**NCU06275 (Peroxin 11C), Neurospora crassa**

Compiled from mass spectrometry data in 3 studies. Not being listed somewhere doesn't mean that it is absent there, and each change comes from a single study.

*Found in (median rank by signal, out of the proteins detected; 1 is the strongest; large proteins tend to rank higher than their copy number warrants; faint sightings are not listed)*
mycelium	rank 1100 of 3600 (1 study)
cultured cells	rank 1700 of 3200 (2 studies, 1600 to 1700)
conidia	rank 2500 of 3600 (1 study)